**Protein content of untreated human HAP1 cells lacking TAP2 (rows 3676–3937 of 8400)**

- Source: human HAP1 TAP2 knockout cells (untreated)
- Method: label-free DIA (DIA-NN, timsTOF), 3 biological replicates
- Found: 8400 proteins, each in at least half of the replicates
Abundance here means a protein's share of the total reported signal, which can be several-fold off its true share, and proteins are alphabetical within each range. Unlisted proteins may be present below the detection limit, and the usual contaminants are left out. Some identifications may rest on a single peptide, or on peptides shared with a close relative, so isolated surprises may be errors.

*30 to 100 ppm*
gene	protein id	description
ABCB8	Q9NUT2	Mitochondrial potassium channel ATP-binding subunit
ABHD12	Q8N2K0	Lysophosphatidylserine lipase ABHD12
ACAD11	Q709F0	Acyl-CoA dehydrogenase family member 11
ACAP2	Q15057	Arf-GAP with coiled-coil, ANK repeat and PH domain-containing protein 2
ACTR1B	P42025	Beta-centractin
ACY1	Q03154	Aminoacylase-1
AFF4	Q9UHB7	AF4/FMR2 family member 4
AGO2	Q9UKV8	Protein argonaute-2
AKAP8	O43823	A-kinase anchor protein 8
AMMECR1	Q9Y4X0	Nuclear protein AMMECR1
AMOT	Q4VCS5	Angiomotin
ANAPC5	Q9UJX4	Anaphase-promoting complex subunit 5
AP1S1	P61966	AP-1 complex subunit sigma-1A
AP4M1	O00189	AP-4 complex subunit mu-1
AP5B1	Q2VPB7	AP-5 complex subunit beta-1
APH1A	Q96BI3	Gamma-secretase subunit APH-1A
APOOL	Q6UXV4	MICOS complex subunit MIC27
APPL2	Q8NEU8	DCC-interacting protein 13-beta
ARHGAP5	Q13017	Rho GTPase-activating protein 5
ASAH1	Q13510	Acid ceramidase
ASCC1	Q8N9N2	Activating signal cointegrator 1 complex subunit 1
ATL1	Q8WXF7	Atlastin-1
ATP5PF	P18859	ATP synthase peripheral stalk subunit F6, mitochondrial
ATP6V1C1	P21283	V-type proton ATPase subunit C 1
AUH	Q13825	Methylglutaconyl-CoA hydratase, mitochondrial
B4GAT1	O43505	Beta-1,4-glucuronyltransferase 1
BCL10	O95999	B-cell lymphoma/leukemia 10
BPGM	P07738	Bisphosphoglycerate mutase
BRCC3	P46736	Lys-63-specific deubiquitinase BRCC36
BRD8	Q9H0E9	Bromodomain-containing protein 8
C15orf61	A6NNL5	Uncharacterized protein C15orf61
CARNMT1	Q8N4J0	Carnosine N-methyltransferase
CBR3	O75828	Carbonyl reductase [NADPH] 3
CBX8	Q9HC52	Chromobox protein homolog 8
CCDC50	Q8IVM0	Coiled-coil domain-containing protein 50
CCNL2	Q96S94	Cyclin-L2
CDC25C	P30307	M-phase inducer phosphatase 3
CDC42BPA	Q5VT25	Serine/threonine-protein kinase MRCK alpha
CDC45	O75419	Cell division control protein 45 homolog
CDC6	Q99741	Cell division control protein 6 homolog
CDK12	Q9NYV4	Cyclin-dependent kinase 12
CEP290	O15078	Centrosomal protein of 290 kDa
CEP43	O95684	Centrosomal protein 43
CEP55	Q53EZ4	Centrosomal protein of 55 kDa
CEP85	Q6P2H3	Centrosomal protein of 85 kDa
CERS6	Q6ZMG9	Ceramide synthase 6
CHD2	O14647	Chromodomain-helicase-DNA-binding protein 2
CHMP2A	O43633	Charged multivesicular body protein 2a
CHMP3	Q9Y3E7	Charged multivesicular body protein 3
CLCN7	P51798	H(+)/Cl(-) exchange transporter 7
CLK3	P49761	Dual specificity protein kinase CLK3
CMAS	Q8NFW8	N-acylneuraminate cytidylyltransferase
CNOT7	Q9UIV1	CCR4-NOT transcription complex subunit 7
COA1	Q9GZY4	Cytochrome c oxidase assembly factor 1 homolog
COG6	Q9Y2V7	Conserved oligomeric Golgi complex subunit 6
COPZ1	P61923	Coatomer subunit zeta-1
CRIPT	Q9P021	Cysteine-rich PDZ-binding protein
CRYZL1	O95825	Quinone oxidoreductase-like protein 1
CSRP1	P21291	Cysteine and glycine-rich protein 1
CUL7	Q14999	Cullin-7
CXorf38	Q8TB03	Uncharacterized protein CXorf38
CYFIP2	Q96F07	Cytoplasmic FMR1-interacting protein 2
DDAH2	O95865	Putative hydrolase DDAH2
DENND10	Q8TCE6	DENN domain-containing protein 10
DNAJC17	Q9NVM6	DnaJ homolog subfamily C member 17
DNMT3A	Q9Y6K1	DNA (cytosine-5)-methyltransferase 3A
DOHH	Q9BU89	Deoxyhypusine hydroxylase
DPCD	Q9BVM2	Protein DPCD
DPH2	Q9BQC3	2-(3-amino-3-carboxypropyl)histidine synthase subunit 2
DUSP12	Q9UNI6	Dual specificity protein phosphatase 12
DUSP23	Q9BVJ7	Dual specificity protein phosphatase 23
DYNC2I2	Q96EX3	Cytoplasmic dynein 2 intermediate chain 2
ECT2	Q9H8V3	Protein ECT2
EDRF1	Q3B7T1	Erythroid differentiation-related factor 1
ELAVL2	Q12926	ELAV-like protein 2
EPB41L5	Q9HCM4	Band 4.1-like protein 5
EXOC1	Q9NV70	Exocyst complex component 1
EXOC8	Q8IYI6	Exocyst complex component 8
FAIM	Q9NVQ4	Fas apoptotic inhibitory molecule 1
FAM120C	Q9NX05	Constitutive coactivator of PPAR-gamma-like protein 2
FARP1	Q9Y4F1	FERM, ARHGEF and pleckstrin domain-containing protein 1
FARP2	O94887	FERM, ARHGEF and pleckstrin domain-containing protein 2
FASTKD5	Q7L8L6	FAST kinase domain-containing protein 5, mitochondrial
FBXO30	Q8TB52	F-box only protein 30
FGFR1	P11362	Fibroblast growth factor receptor 1
FIBP	O43427	Acidic fibroblast growth factor intracellular-binding protein
FKBP2	P26885	Peptidyl-prolyl cis-trans isomerase FKBP2
FN3KRP	Q9HA64	Ketosamine-3-kinase
FNDC3A	Q9Y2H6	Fibronectin type-III domain-containing protein 3A
FYTTD1	Q96QD9	UAP56-interacting factor
GCLM	P48507	Glutamate--cysteine ligase regulatory subunit
GHDC	Q8N2G8	GH3 domain-containing protein
GKAP1	Q5VSY0	G kinase-anchoring protein 1
GLB1L2	Q8IW92	Beta-galactosidase-1-like protein 2
GOLGA3	Q08378	Golgin subfamily A member 3
GOLGA4	Q13439	Golgin subfamily A member 4
GPAA1	O43292	GPI-anchor transamidase component GPAA1
GPATCH4	Q5T3I0	G patch domain-containing protein 4
GPN1	Q9HCN4	GPN-loop GTPase 1
GTPBP3	Q969Y2	5-taurinomethyluridine-[tRNA] synthase subunit GTPB3, mitochondrial
H6PD	O95479	GDH/6PGL endoplasmic bifunctional protein
HELZ	P42694	Probable helicase with zinc finger domain
HIP1R	O75146	Huntingtin-interacting protein 1-related protein
HPS6	Q86YV9	BLOC-2 complex member HPS6
IBA57	Q5T440	Iron-sulfur cluster assembly factor IBA57, mitochondrial
IFRD2	Q12894	Interferon-related developmental regulator 2
INTS5	Q6P9B9	Integrator complex subunit 5
ITSN1	Q15811	Intersectin-1
KCT2	Q8NC54	Keratinocyte-associated transmembrane protein 2
KIAA2013	Q8IYS2	Uncharacterized protein KIAA2013
KIF1B	O60333	Kinesin-like protein KIF1B
KRT18	P05783	Keratin, type I cytoskeletal 18
LACTB	P83111	Serine beta-lactamase-like protein LACTB, mitochondrial
LDB1	Q86U70	LIM domain-binding protein 1
LGALSL	Q3ZCW2	Galectin-related protein
LRRC1	Q9BTT6	Leucine-rich repeat-containing protein 1
LRRK1	Q38SD2	Leucine-rich repeat serine/threonine-protein kinase 1
LYSMD2	Q8IV50	LysM and putative peptidoglycan-binding domain-containing protein 2
LZTFL1	Q9NQ48	Leucine zipper transcription factor-like protein 1
MAP2K4	P45985	Dual specificity mitogen-activated protein kinase kinase 4
MAP2K7	O14733	Dual specificity mitogen-activated protein kinase kinase 7
MAZ	P56270	Myc-associated zinc finger protein
MED14	O60244	Mediator of RNA polymerase II transcription subunit 14
MELK	Q14680	Maternal embryonic leucine zipper kinase
MME	P08473	Neprilysin
MRPL13	Q9BYD1	Large ribosomal subunit protein uL13m
MRPL44	Q9H9J2	Large ribosomal subunit protein mL44
MRPL46	Q9H2W6	Large ribosomal subunit protein mL46
MRPS11	P82912	Small ribosomal subunit protein uS11m
MTFR1	Q15390	Mitochondrial fission regulator 1
MTHFS	P49914	5-formyltetrahydrofolate cyclo-ligase
MTMR2	Q13614	Phosphatidylinositol-3,5-bisphosphate 3-phosphatase MTMR2
MYO1E	Q12965	Unconventional myosin-Ie
MYOG	P15173	Myogenin
NCBP3	Q53F19	Nuclear cap-binding protein subunit 3
NDFIP1	Q9BT67	NEDD4 family-interacting protein 1
NDUFB6	O95139	NADH dehydrogenase [ubiquinone] 1 beta subcomplex subunit 6
NENF	Q9UMX5	Neudesin
NFATC1	O95644	Nuclear factor of activated T-cells, cytoplasmic 1
NFKB1	P19838	Nuclear factor NF-kappa-B p105 subunit
NFKB2	Q00653	Nuclear factor NF-kappa-B p100 subunit
NME3	Q13232	Nucleoside diphosphate kinase 3
NME7	Q9Y5B8	Nucleoside diphosphate kinase homolog 7
NPC1	O15118	NPC intracellular cholesterol transporter 1
NSL1	Q96IY1	Kinetochore-associated protein NSL1 homolog
ORC4	O43929	Origin recognition complex subunit 4
OSTF1	Q92882	Osteoclast-stimulating factor 1
PARD3	Q8TEW0	Partitioning defective 3 homolog
PARD6B	Q9BYG5	Partitioning defective 6 homolog beta
PARP14	Q460N5	Protein mono-ADP-ribosyltransferase PARP14
PHC2	Q8IXK0	Polyhomeotic-like protein 2
PHF2	O75151	Lysine-specific demethylase PHF2
PI4KA	P42356	Phosphatidylinositol 4-kinase alpha
PIP5K1A	Q99755	Phosphatidylinositol 4-phosphate 5-kinase type-1 alpha
PLEKHG3	A1L390	Pleckstrin homology domain-containing family G member 3
PMS1	P54277	PMS1 protein homolog 1
PNKP	Q96T60	Bifunctional polynucleotide phosphatase/kinase
POLR1F	Q3B726	DNA-directed RNA polymerase I subunit RPA43
POLR3E	Q9NVU0	DNA-directed RNA polymerase III subunit RPC5
PPP2R1B	P30154	Serine/threonine-protein phosphatase 2A 65 kDa regulatory subunit A beta isoform
PRODH	O43272	Proline dehydrogenase 1, mitochondrial
PRORP	O15091	Mitochondrial ribonuclease P catalytic subunit
PUDP	Q08623	Pseudouridine-5'-phosphatase
RAB38	P57729	Ras-related protein Rab-38
RAB4A	P20338	Ras-related protein Rab-4A
RALGAPB	Q86X10	Ral GTPase-activating protein subunit beta
RANBP9	Q96S59	Ran-binding protein 9
RARS2	Q5T160	Probable arginine--tRNA ligase, mitochondrial
RBBP6	Q7Z6E9	E3 ubiquitin-protein ligase RBBP6
RBM27	Q9P2N5	RNA-binding protein 27
RBPJ	Q06330	Recombining binding protein suppressor of hairless
RCN3	Q96D15	Reticulocalbin-3
RFK	Q969G6	Riboflavin kinase
RIGI	O95786	Antiviral innate immune response receptor RIG-I
RNF14	Q9UBS8	E3 ubiquitin-protein ligase RNF14
RPRD2	Q5VT52	Regulation of nuclear pre-mRNA domain-containing protein 2
RPS6KA1	Q15418	Ribosomal protein S6 kinase alpha-1
RPS6KA5	O75582	Ribosomal protein S6 kinase alpha-5
RSBN1L	Q6PCB5	Lysine-specific demethylase RSBN1L
RSL24D1	Q9UHA3	Probable ribosome biogenesis protein RLP24
SAP30	O75446	Histone deacetylase complex subunit SAP30
SBF1	O95248	Myotubularin-related protein 5
SCPEP1	Q9HB40	Retinoid-inducible serine carboxypeptidase
SDC1	P18827	Syndecan-1
SDHD	O14521	Succinate dehydrogenase [ubiquinone] cytochrome b small subunit, mitochondrial
SEC22A	Q96IW7	Vesicle-trafficking protein SEC22a
SEC24D	O94855	Protein transport protein Sec24D
SETD1A	O15047	Histone-lysine N-methyltransferase SETD1A
SLC1A4	P43007	Neutral amino acid transporter A
SLC25A23	Q9BV35	Mitochondrial adenyl nucleotide antiporter SLC25A23
SLC30A1	Q9Y6M5	Proton-coupled zinc antiporter SLC30A1
SLC39A6	Q13433	Zinc transporter ZIP6
SLC7A6OS	Q96CW6	Probable RNA polymerase II nuclear localization protein SLC7A6OS
SLMAP	Q14BN4	Sarcolemmal membrane-associated protein
SMAD3	P84022	Mothers against decapentaplegic homolog 3
SMC5	Q8IY18	Structural maintenance of chromosomes protein 5
SMC6	Q96SB8	Structural maintenance of chromosomes protein 6
SMG6	Q86US8	Telomerase-binding protein EST1A
SOS1	Q07889	Son of sevenless homolog 1
SPC25	Q9HBM1	Kinetochore protein Spc25
SPDL1	Q96EA4	Protein Spindly
SPECC1L	Q69YQ0	Cytospin-A
SPRYD4	Q8WW59	SPRY domain-containing protein 4
SRCAP	Q6ZRS2	Helicase SRCAP
SRFBP1	Q8NEF9	Serum response factor-binding protein 1
STARD7	Q9NQZ5	StAR-related lipid transfer protein 7, mitochondrial
STEEP1	Q9H5V9	STING ER exit protein
STX17	P56962	Syntaxin-17
STXBP3	O00186	Syntaxin-binding protein 3
SURF6	O75683	Surfeit locus protein 6
TAF4	O00268	Transcription initiation factor TFIID subunit 4
TAF6	P49848	Transcription initiation factor TFIID subunit 6
TAP1	Q03518	Antigen peptide transporter 1
TARBP2	Q15633	RISC-loading complex subunit TARBP2
TAX1BP3	O14907	Tax1-binding protein 3
TBC1D1	Q86TI0	TBC1 domain family member 1
TCF20	Q9UGU0	Transcription factor 20
TEAD1	P28347	Transcriptional enhancer factor TEF-1
TERF2IP	Q9NYB0	Telomeric repeat-binding factor 2-interacting protein 1
TFB1M	Q8WVM0	Dimethyladenosine transferase 1, mitochondrial
THG1L	Q9NWX6	Probable tRNA(His) guanylyltransferase
TIMM29	Q9BSF4	Mitochondrial import inner membrane translocase subunit Tim29
TMED2	Q15363	Transmembrane emp24 domain-containing protein 2
TMEM160	Q9NX00	Transmembrane protein 160
TMEM161A	Q9NX61	Transmembrane protein 161A
TMEM205	Q6UW68	Transmembrane protein 205
TMEM230	Q96A57	Transmembrane protein 230
TMEM41B	Q5BJD5	Transmembrane protein 41B
TMUB1	Q9BVT8	Transmembrane and ubiquitin-like domain-containing protein 1
TOM1	O60784	Target of Myb1 membrane trafficking protein
TOP3A	Q13472	DNA topoisomerase 3-alpha
TOPORS	Q9NS56	E3 ubiquitin-protein ligase Topors
TP53BP2	Q13625	Apoptosis-stimulating of p53 protein 2
TRAM1	Q15629	Translocating chain-associated membrane protein 1
TRAPPC2L	Q9UL33	Trafficking protein particle complex subunit 2-like protein
TRIM32	Q13049	E3 ubiquitin-protein ligase TRIM32
TRMT1	Q9NXH9	tRNA (guanine(26)-N(2))-dimethyltransferase
TRO	Q12816	Trophinin
TSR3	Q9UJK0	18S rRNA aminocarboxypropyltransferase
TSSC4	Q9Y5U2	U5 small nuclear ribonucleoprotein TSSC4
TWSG1	Q9GZX9	Twisted gastrulation protein homolog 1
UBE3C	Q15386	Ubiquitin-protein ligase E3C
UBL5	Q9BZL1	Ubiquitin-like protein 5
UBQLN4	Q9NRR5	Ubiquilin-4
ULBP3	Q9BZM4	UL16-binding protein 3
UNG	P13051	Uracil-DNA glycosylase
USF1	P22415	Upstream stimulatory factor 1
USP11	P51784	Ubiquitin carboxyl-terminal hydrolase 11
VPS11	Q9H270	Vacuolar protein sorting-associated protein 11 homolog
VPS35L	Q7Z3J2	VPS35 endosomal protein-sorting factor-like
VPS36	Q86VN1	Vacuolar protein-sorting-associated protein 36
VRK2	Q86Y07	Serine/threonine-protein kinase VRK2
WASF1	Q92558	Actin-binding protein WASF1
WDR4	P57081	tRNA (guanine-N(7)-)-methyltransferase non-catalytic subunit WDR4
WDR45B	Q5MNZ6	WD repeat domain phosphoinositide-interacting protein 3
WDR55	Q9H6Y2	WD repeat-containing protein 55
WFS1	O76024	Wolframin
XPC	Q01831	DNA repair protein complementing XP-C cells
ZFYVE19	Q96K21	Abscission/NoCut checkpoint regulator
ZNF185	O15231	Zinc finger protein 185
ZNF281	Q9Y2X9	Zinc finger protein 281
ZNF618	Q5T7W0	Zinc finger protein 618